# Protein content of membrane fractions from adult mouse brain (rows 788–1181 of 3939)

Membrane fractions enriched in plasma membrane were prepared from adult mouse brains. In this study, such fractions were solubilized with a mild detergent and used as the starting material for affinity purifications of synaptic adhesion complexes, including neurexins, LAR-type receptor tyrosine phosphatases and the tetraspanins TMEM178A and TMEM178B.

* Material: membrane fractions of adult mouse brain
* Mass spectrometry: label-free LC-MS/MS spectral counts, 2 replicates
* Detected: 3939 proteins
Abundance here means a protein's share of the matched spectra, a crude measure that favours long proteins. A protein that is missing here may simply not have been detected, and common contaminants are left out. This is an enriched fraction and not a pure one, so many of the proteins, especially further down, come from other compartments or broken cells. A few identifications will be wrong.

| rank | gene | abundance (%) | annotated in |
| --- | --- | --- | --- |
| 788 | Tenm3 | 0.032 | cell membrane and cell projection |
| 789 | Mycbp2 | 0.032 | nucleus and cell projection |
| 790 | Eif4g1 | 0.032 | cytoplasm and nucleus |
| 791 | Ppp2ca | 0.032 | cytoplasm and nucleus |
| 792 | Ncan | 0.032 | secreted |
| 793 | Coro2b | 0.032 | cytoplasm and cytoskeleton |
| 794 | Epb41 | 0.032 | nucleus and cytoplasm |
| 795 | Kif5b | 0.031 | cytoplasm and cytoskeleton |
| 796 | Clcn6 | 0.031 | late endosome membrane |
| 797 | Anxa5 | 0.031 |  |
| 798 | Mdh1 | 0.031 | cytoplasm and cytosol |
| 799 | Psmd2 | 0.031 |  |
| 800 | Suclg1 | 0.031 | mitochondrion |
| 801 | Celsr2 | 0.031 | cell membrane |
| 802 | Faf2 | 0.031 | cytoplasm and lipid droplet |
| 803 | Thy1 | 0.031 | cell membrane |
| 804 | Cyb5r3 | 0.031 | endoplasmic reticulum and mitochondrion |
| 805 | Arhgef12 | 0.031 | cytoplasm and membrane |
| 806 | Dgke | 0.031 | membrane and cytoplasm |
| 807 | Slc23a2 | 0.031 | cell membrane |
| 808 | Cntn4 | 0.031 | cell membrane and secreted |
| 809 | Napg | 0.031 | membrane and Golgi |
| 810 | Hapln1 | 0.031 | secreted and extracellular space |
| 811 | Plcb3 | 0.031 | cytoplasm and membrane |
| 812 | Abr | 0.031 | cell projection and dendritic spine |
| 813 | Add3 | 0.031 | cytoplasm and cytoskeleton |
| 814 | Plcl2 | 0.031 | cytoplasm |
| 815 | Adam11 | 0.031 | presynaptic cell membrane and perikaryon |
| 816 | Bcan | 0.031 | secreted and extracellular space |
| 817 | Mpdz | 0.031 | cell membrane and apical cell membrane |
| 818 | Pmpca | 0.031 | mitochondrion |
| 819 | Cisd1 | 0.031 | mitochondrion |
| 820 | Cox6b1 | 0.031 | mitochondrion |
| 821 | Acaa1a | 0.03 | peroxisome |
| 822 | Igf2r | 0.03 | Golgi and endosome membrane |
| 823 | Mccc1 | 0.03 | mitochondrion |
| 824 | RAC1 | 0.03 | cell membrane and melanosome |
| 825 | Stt3b | 0.03 | endoplasmic reticulum |
| 826 | Cycs | 0.03 | mitochondrion |
| 827 | Erbin | 0.03 | cell junction and hemidesmosome |
| 828 | Grik2 | 0.03 | cell membrane and postsynaptic cell membrane |
| 829 | Sv2c | 0.03 | cytoplasmic vesicle and secretory vesicle |
| 830 | Cacna1c | 0.03 | cell membrane and sarcolemma |
| 831 | Farsb | 0.03 | cytoplasm |
| 832 | Oxr1 | 0.03 | mitochondrion and nucleus |
| 833 | Tppp | 0.03 | Golgi and cytoplasm |
| 834 | Tnc | 0.03 | secreted and extracellular space |
| 835 | Ndufa13 | 0.03 | mitochondrion and nucleus |
| 836 | Ugp2 | 0.03 | cytoplasm |
| 837 | Grk2 | 0.03 | cytoplasm and cell membrane |
| 838 | Coro1a | 0.03 | cytoplasm and cytoskeleton |
| 839 | GABRA1 | 0.03 | postsynaptic cell membrane and cell membrane |
| 840 | Qdpr | 0.03 |  |
| 841 | Echs1 | 0.03 | mitochondrion |
| 842 | Vac14 | 0.03 | endosome membrane and microsome membrane |
| 843 | Hacd3 | 0.03 | endoplasmic reticulum |
| 844 | Abca7 | 0.03 | cell membrane and Golgi |
| 845 | C2cd5 | 0.03 | cytoplasmic vesicle membrane and cytoplasm |
| 846 | Mprip | 0.03 | cytoplasm and cytoskeleton |
| 847 | Ly6h | 0.03 | cell membrane |
| 848 | Srgap3 | 0.03 |  |
| 849 | Gsk3b | 0.03 | cytoplasm and nucleus |
| 850 | Wnk2 | 0.03 | cytoplasm and cell membrane |
| 851 | Magi2 | 0.03 | cytoplasm and late endosome |
| 852 | Auh | 0.03 | mitochondrion |
| 853 | Nptx1 | 0.03 | secreted and cytoplasmic vesicle |
| 854 | Ywhah | 0.03 | cytoplasm |
| 855 | Arhgap5 | 0.03 | cytoplasm and cell membrane |
| 856 | Hip1 | 0.03 | cytoplasm and nucleus |
| 857 | Mdga2 | 0.03 | cell membrane |
| 858 | Eif3a | 0.029 | cytoplasm and cytoskeleton |
| 859 | Vps11 | 0.029 | late endosome membrane and lysosome |
| 860 | Elfn2 | 0.029 | membrane |
| 861 | Atp2c1 | 0.029 | Golgi |
| 862 | Egfr | 0.029 | cell membrane and endoplasmic reticulum |
| 863 | Rasal1 | 0.029 |  |
| 864 | Sema4d | 0.029 | cell membrane |
| 865 | Kcnt1 | 0.029 | cell membrane |
| 866 | Dars1 | 0.029 | cytoplasm |
| 867 | Micu3 | 0.029 | mitochondrion |
| 868 | RAP1B | 0.029 | cell membrane and cytoplasm |
| 869 | Slc16a1 | 0.029 | cell membrane and basolateral cell membrane |
| 870 | Slc27a1 | 0.029 | cell membrane and mitochondrion |
| 871 | Cyb5r1 | 0.029 | membrane |
| 872 | Pigs | 0.029 | endoplasmic reticulum |
| 873 | Gpm6b | 0.029 | membrane and cell membrane |
| 874 | Clmn | 0.029 | membrane and cytoplasm |
| 875 | HNRNPK | 0.029 | cytoplasm and nucleus |
| 876 | Sec31a | 0.029 | cytoplasm and cytoplasmic vesicle |
| 877 | Micu1 | 0.029 | mitochondrion |
| 878 | Fam171a2 | 0.029 | membrane |
| 879 | Grik3 | 0.029 | cell membrane and postsynaptic cell membrane |
| 880 | Elmo2 | 0.029 | cytoplasm and cytosol |
| 881 | Mapk8ip3 | 0.029 | cytoplasm and Golgi |
| 882 | Pdcd6ip | 0.029 | cytoplasm and cytosol |
| 883 | Anln | 0.029 | nucleus and cytoplasm |
| 884 | Actn2 | 0.029 | cytoplasm and myofibril |
| 885 | Me2 | 0.029 | mitochondrion |
| 886 | Etfa | 0.029 | mitochondrion |
| 887 | Dnajc3 | 0.028 | endoplasmic reticulum |
| 888 | Stoml2 | 0.028 | cell membrane and mitochondrion |
| 889 | Uchl1 | 0.028 | cytoplasm and endoplasmic reticulum |
| 890 | Rab3gap2 | 0.028 | cytoplasm and endoplasmic reticulum |
| 891 | HRAS | 0.028 | cell membrane and Golgi |
| 892 | Slc25a18 | 0.028 | mitochondrion |
| 893 | Stxbp3 | 0.028 | cytoplasm and cytosol |
| 894 | Gdap1l1 | 0.028 |  |
| 895 | Slc6a9 | 0.028 | cell membrane |
| 896 | Ufl1 | 0.028 | endoplasmic reticulum and cytoplasm |
| 897 | Atp6v0c | 0.028 | cytoplasmic vesicle and clathrin-coated vesicle membrane |
| 898 | Dpysl4 | 0.028 | cytoplasm |
| 899 | Gstm1 | 0.028 | cytoplasm |
| 900 | Exoc2 | 0.028 | midbody and midbody ring |
| 901 | Fam171b | 0.028 | cytoplasmic granule and membrane |
| 902 | Trpv2 | 0.028 | cell membrane and cytoplasm |
| 903 | Me1 | 0.028 | cytoplasm |
| 904 | Ctnna3 | 0.028 | cytoplasm and cytoskeleton |
| 905 | Psd | 0.028 | cell membrane and cell projection |
| 906 | Arpc1a | 0.028 | cytoplasm and cytoskeleton |
| 907 | Sfpq | 0.028 | nucleus and cytoplasm |
| 908 | Asah1 | 0.028 | lysosome and secreted |
| 909 | Dpysl3 | 0.028 | cytoplasm and cell projection |
| 910 | Gdap1 | 0.028 | mitochondrion and cytoplasm |
| 911 | Cep170b | 0.028 | cytoplasm and cytoskeleton |
| 912 | ACTR1A | 0.028 | cytoplasm and cytoskeleton |
| 913 | Sec22b | 0.028 | endoplasmic reticulum and Golgi |
| 914 | Ndufs7 | 0.028 | mitochondrion |
| 915 | RAB35 | 0.028 | cell membrane and membrane |
| 916 | Yars1 | 0.028 | cytoplasm and nucleus |
| 917 | Bltp2 | 0.028 | cell membrane and endoplasmic reticulum |
| 918 | Napa | 0.028 | cell membrane |
| 919 | Ap1g1 | 0.028 | Golgi and cytoplasmic vesicle |
| 920 | Adck1 | 0.028 | mitochondrion |
| 921 | Kiaa1549 | 0.028 | membrane and cell projection |
| 922 | Thsd7a | 0.028 | cell membrane and cell projection |
| 923 | RAB1A | 0.028 | Golgi and endoplasmic reticulum |
| 924 | Aldh1b1 | 0.028 | mitochondrion |
| 925 | Pccb | 0.028 | mitochondrion |
| 926 | Grid1 | 0.028 | postsynaptic cell membrane |
| 927 | Erc1 | 0.028 | cytoplasm and cytoskeleton |
| 928 | Chchd3 | 0.028 | mitochondrion and cytoplasm |
| 929 | Ppp1r21 | 0.028 | early endosome |
| 930 | Sema7a | 0.028 | cell membrane |
| 931 | Tmx3 | 0.028 | endoplasmic reticulum |
| 932 | Taok1 | 0.028 | cytoplasm |
| 933 | Arhgef33 | 0.028 |  |
| 934 | Cox6c | 0.027 | mitochondrion |
| 935 | Bcs1l | 0.027 | mitochondrion |
| 936 | Nipsnap2 | 0.027 | mitochondrion and cytoplasm |
| 937 | Crat | 0.027 | endoplasmic reticulum and peroxisome |
| 938 | Ndufb7 | 0.027 | mitochondrion |
| 939 | Hsd17b10 | 0.027 | mitochondrion |
| 940 | Hsd17b12 | 0.027 | endoplasmic reticulum |
| 941 | Ace | 0.027 | cell membrane and cytoplasm |
| 942 | Fry | 0.027 | cytoplasm and cytoskeleton |
| 943 | Vcam1 | 0.027 | cell membrane and secreted |
| 944 | Lmtk2 | 0.027 | membrane |
| 945 | Prdx5 | 0.027 | mitochondrion and cytoplasm |
| 946 | CSRP1 | 0.027 | nucleus |
| 947 | Mark1 | 0.027 | cell membrane and cytoplasm |
| 948 | IPO7 | 0.027 | cytoplasm and nucleus |
| 949 | Asap1 | 0.027 | cytoplasm and membrane |
| 950 | Ablim2 | 0.027 | cytoplasm |
| 951 | Mbp | 0.027 | myelin membrane and cytoplasm |
| 952 | Inf2 | 0.027 | cytoplasm and perinuclear region |
| 953 | Agk | 0.027 | mitochondrion |
| 954 | Psap | 0.026 | secreted and lysosome |
| 955 | Rps3a | 0.026 | cytoplasm and nucleus |
| 956 | Prxl2a | 0.026 | cytoplasm and secreted |
| 957 | Pomgnt2 | 0.026 | endoplasmic reticulum |
| 958 | Tm9sf2 | 0.026 | endosome membrane and Golgi |
| 959 | Mff | 0.026 | mitochondrion and peroxisome |
| 960 | Cd81 | 0.026 | cell membrane and basolateral cell membrane |
| 961 | Vapb | 0.026 | endoplasmic reticulum |
| 962 | Hibch | 0.026 | mitochondrion |
| 963 | Asph | 0.026 | endoplasmic reticulum and sarcoplasmic reticulum membrane |
| 964 | Gda | 0.026 |  |
| 965 | Ptpn11 | 0.026 | cytoplasm |
| 966 | Gad1 | 0.026 |  |
| 967 | Ndufs8 | 0.026 | mitochondrion |
| 968 | Marcks | 0.026 | cell membrane and cytoplasm |
| 969 | Ecpas | 0.026 | endoplasmic reticulum and endosome |
| 970 | Kars1 | 0.026 | cytoplasm and cytosol |
| 971 | Dhodh | 0.026 | mitochondrion |
| 972 | Brsk1 | 0.026 | cytoplasm and nucleus |
| 973 | Pip5k1c | 0.026 | cell membrane and endomembrane system |
| 974 | Agpat3 | 0.026 | endoplasmic reticulum and nucleus |
| 975 | Aldh18a1 | 0.026 | mitochondrion |
| 976 | Padi2 | 0.026 | cytoplasm |
| 977 | Fkbp8 | 0.026 | mitochondrion |
| 978 | Lactb | 0.026 | mitochondrion |
| 979 | Arfgap1 | 0.026 | cytoplasm and Golgi |
| 980 | Wasf1 | 0.026 | cytoplasm and cytoskeleton |
| 981 | Snap47 | 0.026 | endomembrane system and cytoplasm |
| 982 | Flna | 0.026 | cytoplasm and cell cortex |
| 983 | Snx27 | 0.026 | early endosome membrane and cytoplasm |
| 984 | Ndrg1 | 0.026 | cytoplasm and cytosol |
| 985 | Farsa | 0.026 | cytoplasm |
| 986 | Ablim1 | 0.026 | cytoplasm and cytoskeleton |
| 987 | Arhgap39 | 0.026 | nucleus |
| 988 | COPA | 0.026 | cytoplasm and Golgi |
| 989 | Acot9 | 0.026 | mitochondrion |
| 990 | Gad2 | 0.026 | cytoplasm and cytosol |
| 991 | Rmdn3 | 0.026 | mitochondrion and cytoplasm |
| 992 | Ndufb10 | 0.026 | mitochondrion |
| 993 | Ube3b | 0.026 | postsynaptic density |
| 994 | Kcnb1 | 0.026 | cell membrane and perikaryon |
| 995 | Rps3 | 0.026 | cytoplasm and nucleus |
| 996 | Itgb8 | 0.026 | cell membrane |
| 997 | Lgi2 | 0.026 | secreted |
| 998 | Pakap | 0.026 | apical cell membrane |
| 999 | Hmox2 | 0.026 | microsome membrane and endoplasmic reticulum |
| 1000 | Slmap | 0.026 | cell membrane and sarcolemma |
| 1001 | Clptm1 | 0.026 | membrane |
| 1002 | PGAM1 | 0.026 |  |
| 1003 | Cdh11 | 0.026 | cell membrane |
| 1004 | Gnai3 | 0.026 | cytoplasm and cell membrane |
| 1005 | Sars1 | 0.026 | cytoplasm and nucleus |
| 1006 | Ttyh3 | 0.026 | cell membrane |
| 1007 | Uqcrb | 0.026 | mitochondrion |
| 1008 | Apc | 0.026 | cell junction and adherens junction |
| 1009 | Sorbs1 | 0.026 | cell junction and adherens junction |
| 1010 | Tnik | 0.026 | nucleus and cytoplasm |
| 1011 | Dync1li1 | 0.025 | cytoplasm and chromosome |
| 1012 | Ddx5 | 0.025 | nucleus and nucleolus |
| 1013 | Plekha6 | 0.025 |  |
| 1014 | Atp5mg | 0.025 | mitochondrion |
| 1015 | Apoe | 0.025 | secreted and extracellular space |
| 1016 | Ddx6 | 0.025 | cytoplasm and p-body |
| 1017 | Lars1 | 0.025 | cytoplasm |
| 1018 | Armc10 | 0.025 | endoplasmic reticulum and mitochondrion |
| 1019 | Ddost | 0.025 | endoplasmic reticulum |
| 1020 | Bsg | 0.025 | cell membrane and photoreceptor inner segment |
| 1021 | Pcyox1l | 0.025 | secreted |
| 1022 | FAM120A | 0.025 | cytoplasm and cell membrane |
| 1023 | CUL1 | 0.025 |  |
| 1024 | Bmpr2 | 0.025 | cell membrane |
| 1025 | Gpr37l1 | 0.025 | cell membrane and cell projection |
| 1026 | RAP2B | 0.025 | recycling endosome membrane |
| 1027 | Abcd2 | 0.025 | peroxisome |
| 1028 | Adcy3 | 0.025 | cell membrane and Golgi |
| 1029 | Lnpk | 0.025 | endoplasmic reticulum |
| 1030 | Glod4 | 0.025 | mitochondrion |
| 1031 | Dnm2 | 0.025 | cytoplasm and cytoskeleton |
| 1032 | Tbc1d24 | 0.025 | cell membrane and cytoplasm |
| 1033 | Ywhab | 0.025 | cytoplasm and melanosome |
| 1034 | Atl2 | 0.025 | endoplasmic reticulum |
| 1035 | Rala | 0.025 | cell membrane and cleavage furrow |
| 1036 | TRIM2 | 0.025 | cytoplasm |
| 1037 | Ermn | 0.025 | cytoplasm and cytoskeleton |
| 1038 | Atp1b3 | 0.025 | apical cell membrane and basolateral cell membrane |
| 1039 | Dgkb | 0.025 | postsynaptic cell membrane and cell membrane |
| 1040 | Pura | 0.025 | nucleus |
| 1041 | Slc25a51 | 0.024 | mitochondrion |
| 1042 | Fech | 0.024 | mitochondrion |
| 1043 | Kit | 0.024 | cell membrane and cytoplasm |
| 1044 | Stx6 | 0.024 | Golgi and recycling endosome membrane |
| 1045 | Ccdc47 | 0.024 | endoplasmic reticulum and rough endoplasmic reticulum membrane |
| 1046 | Cbarp | 0.024 | cytoplasmic vesicle and secretory vesicle |
| 1047 | Hnrnpm | 0.024 | nucleus |
| 1048 | Trim3 | 0.024 | cytoplasm and early endosome |
| 1049 | Prepl | 0.024 | cytoplasm and cytosol |
| 1050 | Brinp1 | 0.024 | cytoplasm |
| 1051 | Thnsl1 | 0.024 |  |
| 1052 | SYNCRIP | 0.024 | cytoplasm and microsome |
| 1053 | Sez6l2 | 0.024 | cell membrane and endoplasmic reticulum |
| 1054 | Lancl1 | 0.024 | cytoplasm and cell membrane |
| 1055 | Epn2 | 0.024 | cytoplasm |
| 1056 | Dync1i1 | 0.024 | cytoplasm and chromosome |
| 1057 | Eif4g2 | 0.024 |  |
| 1058 | Traf3 | 0.024 | cytoplasm and endosome |
| 1059 | Enah | 0.024 | cytoplasm and cytoskeleton |
| 1060 | VSNL1 | 0.024 |  |
| 1061 | Arhgef7 | 0.024 | cell junction and focal adhesion |
| 1062 | Dtna | 0.024 | cytoplasm and synapse |
| 1063 | Clu | 0.024 | secreted and nucleus |
| 1064 | Capza2 | 0.024 |  |
| 1065 | Rasgrf2 | 0.024 | cytoplasm and cell membrane |
| 1066 | Mtmr1 | 0.024 | cell membrane and cytoplasm |
| 1067 | Cdc42 | 0.024 | cell membrane and midbody |
| 1068 | Smpd3 | 0.024 | Golgi and cell membrane |
| 1069 | Fermt2 | 0.024 | cytoplasm and cell cortex |
| 1070 | Matr3 | 0.024 | nucleus |
| 1071 | Ampd2 | 0.024 |  |
| 1072 | Golga5 | 0.024 | Golgi |
| 1073 | Ndufc2 | 0.024 | mitochondrion |
| 1074 | Kif1a | 0.024 | cytoplasm and cytoskeleton |
| 1075 | Spg7 | 0.024 | mitochondrion |
| 1076 | Sod2 | 0.024 | mitochondrion |
| 1077 | Gna11 | 0.024 | cell membrane and cytoplasm |
| 1078 | Plpp3 | 0.024 | cell membrane and basolateral cell membrane |
| 1079 | Slc2a1 | 0.024 | cell membrane and photoreceptor inner segment |
| 1080 | Gba2 | 0.024 | endoplasmic reticulum and Golgi |
| 1081 | Agps | 0.024 | peroxisome |
| 1082 | Slc38a3 | 0.024 | cell membrane and basolateral cell membrane |
| 1083 | Prdx6 | 0.024 | cytoplasm and lysosome |
| 1084 | Cfl1 | 0.024 | nucleus and cytoplasm |
| 1085 | Itgam | 0.024 | cell membrane and membrane raft |
| 1086 | Pi4k2a | 0.024 | Golgi and membrane raft |
| 1087 | Agpat4 | 0.024 | endoplasmic reticulum |
| 1088 | Ptges2 | 0.024 | Golgi and nucleus |
| 1089 | Psmd3 | 0.024 |  |
| 1090 | Cntn3 | 0.024 | cell membrane |
| 1091 | Elp1 | 0.024 | cytoplasm and nucleus |
| 1092 | Ca2 | 0.024 | cytoplasm and cell membrane |
| 1093 | Scrib | 0.024 | cell membrane and cell junction |
| 1094 | Rftn2 | 0.024 | cell membrane |
| 1095 | Pgs1 | 0.024 | mitochondrion |
| 1096 | Prkce | 0.024 | cytoplasm and cytoskeleton |
| 1097 | Mogs | 0.024 | endoplasmic reticulum |
| 1098 | Astn2 | 0.024 | membrane and perikaryon |
| 1099 | Huwe1 | 0.024 | cytoplasm and nucleus |
| 1100 | Arl8b | 0.024 | late endosome membrane and lysosome |
| 1101 | Cep170 | 0.024 | cytoplasm and cytoskeleton |
| 1102 | Trhde | 0.024 | membrane |
| 1103 | Begain | 0.024 | cytoplasm and membrane |
| 1104 | Inpp5a | 0.023 | cell membrane and cell projection |
| 1105 | Pgam5 | 0.023 | mitochondrion |
| 1106 | Shmt2 | 0.023 | mitochondrion and cytoplasm |
| 1107 | Oat | 0.023 | mitochondrion |
| 1108 | Mtarc2 | 0.023 | mitochondrion and peroxisome |
| 1109 | Entpd2 | 0.023 | cell membrane |
| 1110 | Dnajc16 | 0.023 | endoplasmic reticulum |
| 1111 | Erlin2 | 0.023 | endoplasmic reticulum |
| 1112 | Cntnap5a | 0.023 | membrane |
| 1113 | Rplp0 | 0.023 | nucleus and cytoplasm |
| 1114 | Acsf3 | 0.023 | mitochondrion |
| 1115 | Ilvbl | 0.023 | endoplasmic reticulum |
| 1116 | Tdrkh | 0.023 | cytoplasm and mitochondrion |
| 1117 | Tm9sf3 | 0.023 | membrane |
| 1118 | Scfd1 | 0.023 | cytoplasm and endoplasmic reticulum |
| 1119 | Dclk2 | 0.023 | cytoplasm and cytoskeleton |
| 1120 | Slc39a12 | 0.023 | membrane |
| 1121 | Mgll | 0.023 | cytoplasm and cytosol |
| 1122 | Pex14 | 0.023 | peroxisome |
| 1123 | Qars1 | 0.023 | cytoplasm and cytosol |
| 1124 | Cndp2 | 0.023 | cytoplasm |
| 1125 | Chchd6 | 0.023 | mitochondrion |
| 1126 | Pitpnm1 | 0.023 | cytoplasm and Golgi |
| 1127 | Rab3gap1 | 0.023 | cytoplasm and endoplasmic reticulum |
| 1128 | Pdzd8 | 0.023 | endoplasmic reticulum |
| 1129 | Wdr48 | 0.023 | nucleus and cytoplasm |
| 1130 | Cpt2 | 0.023 | mitochondrion |
| 1131 | Sh3glb2 | 0.023 | cytoplasm |
| 1132 | CALM1/CALM2/CALM3 | 0.023 | cytoplasm and cytoskeleton |
| 1133 | Vti1b | 0.023 | early endosome membrane and late endosome membrane |
| 1134 | Gprin3 | 0.023 |  |
| 1135 | Abhd6 | 0.023 | late endosome membrane and lysosome |
| 1136 | Vps50 | 0.023 | recycling endosome and membrane |
| 1137 | Gatd3 | 0.022 | mitochondrion |
| 1138 | Ndufb6 | 0.022 | mitochondrion |
| 1139 | Ndufa7 | 0.022 | mitochondrion |
| 1140 | Rhot2 | 0.022 | mitochondrion |
| 1141 | Mmut | 0.022 | mitochondrion and cytoplasm |
| 1142 | Rdh14 | 0.022 |  |
| 1143 | Ndufs5 | 0.022 | mitochondrion |
| 1144 | Slc2a13 | 0.022 | cell membrane |
| 1145 | Slc25a1 | 0.022 | mitochondrion |
| 1146 | Abcb9 | 0.022 | lysosome |
| 1147 | Sema4a | 0.022 | cell membrane |
| 1148 | Ermp1 | 0.022 | endoplasmic reticulum |
| 1149 | Acsl4 | 0.022 | mitochondrion and peroxisome |
| 1150 | Pdk3 | 0.022 | mitochondrion |
| 1151 | Dgkz | 0.022 | nucleus and cytoplasm |
| 1152 | Aqp4 | 0.022 | cell membrane and basolateral cell membrane |
| 1153 | Ccdc177 | 0.022 |  |
| 1154 | Rab5c | 0.022 | cell membrane and early endosome membrane |
| 1155 | Syn3 | 0.022 | cytoplasmic vesicle and secretory vesicle |
| 1156 | Dynll2 | 0.022 | cytoplasm and cytoskeleton |
| 1157 | Rims2 | 0.022 | synapse and synaptosome |
| 1158 | Nectin1 | 0.022 | cell membrane and cell junction |
| 1159 | Cdh13 | 0.022 | cell membrane and cytoplasm |
| 1160 | Hsd17b11 | 0.022 | endoplasmic reticulum and lipid droplet |
| 1161 | Pls3 | 0.022 | cytoplasm |
| 1162 | Ntrk3 | 0.022 | membrane |
| 1163 | Igf1r | 0.022 | cell membrane |
| 1164 | Stxbp6 | 0.022 | cytoplasm and membrane |
| 1165 | Carmil1 | 0.022 | cytoplasm and cytoskeleton |
| 1166 | Tom1l2 | 0.022 |  |
| 1167 | Itpr2 | 0.022 | endoplasmic reticulum and cytoplasmic vesicle |
| 1168 | Rars1 | 0.022 | cytoplasm and cytosol |
| 1169 | Ldha | 0.022 | cytoplasm |
| 1170 | H4c2 | 0.022 | nucleus and chromosome |
| 1171 | Slc30a9 | 0.022 | mitochondrion and nucleus |
| 1172 | Ndufa5 | 0.022 | mitochondrion |
| 1173 | Cap2 | 0.022 | cell membrane |
| 1174 | ATAD1 | 0.022 | mitochondrion and peroxisome |
| 1175 | Tars2 | 0.022 | mitochondrion |
| 1176 | Tomm40 | 0.022 | mitochondrion |
| 1177 | ARF3/ARF1 | 0.022 | Golgi and cytoplasm |
| 1178 | Nlgn4l | 0.022 | cell membrane and postsynaptic cell membrane |
| 1179 | Numbl | 0.022 | cytoplasm |
| 1180 | Erp44 | 0.022 | endoplasmic reticulum |
| 1181 | Scp2 | 0.022 | cytoplasm and peroxisome |